Rattus norvegicus Ciapin1 (Anamorsin) [Q5XID1]

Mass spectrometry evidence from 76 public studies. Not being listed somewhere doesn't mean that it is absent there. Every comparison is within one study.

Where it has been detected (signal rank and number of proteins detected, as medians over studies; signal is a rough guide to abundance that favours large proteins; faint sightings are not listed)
• RCS cells: rank 390 of 3400 (1 study)
• spermatids: rank 440 of 4200 (1 study)
• spermatocytes: rank 530 of 4300 (1 study)
• cultured neuronal cells: rank 1100 of 6300 (1 study)
• cardiomyocytes: rank 900 of 3500 (4 studies, 760 to 1800)
• PC12 cells: rank 920 of 3600 (3 studies, 580 to 1000)
• INS-1 cells: rank 1100 of 5000 (1 study)
• left ventricle: rank 1200 of 5400 (1 study)
• cardiac fibroblasts: rank 900 of 2800 (1 study)
• right ventricle: rank 1300 of 5300 (1 study)
• cortical neurons: rank 1300 of 4700 (1 study)
• left atrium: rank 1500 of 5600 (1 study)
• thymus: rank 1300 of 3800 (1 study)
• INS-1E cells: rank 2200 of 10000 (1 study)
• heart primordium: rank 1800 of 7200 (1 study)
• atrial cardiomyocytes: rank 1500 of 4400 (1 study)
• Sertoli cells: rank 1500 of 4400 (1 study)
• right atrium: rank 1800 of 5700 (1 study)
• heart left ventricle: rank 1300 of 3300 (3 studies, 1100 to 1400)
• testis: rank 1300 of 3000 (4 studies, 1000 to 1700)
• NR8383 cells: rank 1900 of 6000 (1 study)
• heart: rank 1500 of 4000 (11 studies, middle half 1200 to 2200)
• INS-1 832/13 cells: rank 1400 of 3200 (1 study)
• primitive heart tube: rank 2200 of 7100 (1 study)
• bone marrow mesenchymal stromal cells: rank 2400 of 7300 (1 study)
• cochlea: rank 1300 of 2000 (1 study)
• ovary: rank 1400 of 2400 (1 study)
• neurointermediate lobe of pituitary: rank 2600 of 7400 (2 studies, 2000 to 3100)
• medial prefrontal cortex: rank 2000 of 4500 (1 study)
• nucleus accumbens: rank 2300 of 5900 (2 studies, 2200 to 2500)
• submandibular gland: rank 2100 of 4700 (1 study)
• heart ventricle: rank 1400 of 2100 (1 study)
• kidney: rank 1900 of 4000 (4 studies, 1700 to 3300)
• spleen: rank 1600 of 2600 (1 study)
• spinal cord: rank 2500 of 6200 (3 studies, 2100 to 4900)
• astrocytes: rank 2000 of 3700 (1 study)
• neocortex: rank 2000 of 3300 (1 study)
• lung: rank 3000 of 7600 (2 studies, 2200 to 3800)
• liver: rank 2100 of 3700 (7 studies, 1400 to 4000)
• frontal cortex: rank 2700 of 5800 (2 studies, 2100 to 3400)
• medial amygdala: rank 2400 of 4500 (1 study)
• trigeminal ganglion: rank 2500 of 4800 (1 study)
• R28 cells: rank 2400 of 4200 (1 study)
• brain: rank 2200 of 3500 (5 studies, 1800 to 2700)
• cerebral cortex: rank 2400 of 3900 (1 study)
• hippocampus: rank 2600 of 4800 (7 studies, 1600 to 3700)
• kidney tubules: rank 3000 of 5900 (1 study)
• lateral septum: rank 2500 of 3800 (1 study)
• cerebellar white matter: rank 3100 of 4900 (1 study)
• cerebellum molecular layer: rank 3300 of 5100 (1 study)

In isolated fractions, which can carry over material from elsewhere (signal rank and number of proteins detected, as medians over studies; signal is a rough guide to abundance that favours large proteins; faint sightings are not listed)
• INS-1E cells, cytoplasm: rank 850 of 6800 (1 study)

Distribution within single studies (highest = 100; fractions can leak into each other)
• left ventricle 100, right ventricle 86, left atrium 59, right atrium 49
• testis 100, kidney 51, lung 45, skeletal muscle 42
• fractions of INS-1E cells: cytoplasm 100, whole 25, nucleus 2, membranes 1

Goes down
• Tbx18 transduction vs GFP transduction — neonatal rat ventricular myocytes in culture — 1.9× (n=5)

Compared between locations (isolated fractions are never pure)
• cytoplasm vs total lysate — Rattus norvegicus INS-1E cells — 3.1× higher (n=3)
• membrane fraction vs total lysate — Rattus norvegicus INS-1E cells — 25× lower (n=3)
• nucleus vs total lysate — Rattus norvegicus INS-1E cells — 13× lower (n=3)
• left atrium vs left ventricle — heart tissue of rats — 1.6× lower (n=3)
• right atrium vs right ventricle — heart tissue of rats — 1.7× lower (n=3)
• testis vs liver, both fresh frozen — Rattus norvegicus — 5.1× higher (n=4)
• testis vs kidney — Rattus norvegicus — 2× higher (n=4)

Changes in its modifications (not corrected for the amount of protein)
• S181 phosphorylation (Q5XID1): hyperosmotic stress vs untreated — differentiated rat L6 myotubes — 5.7× higher (n=3)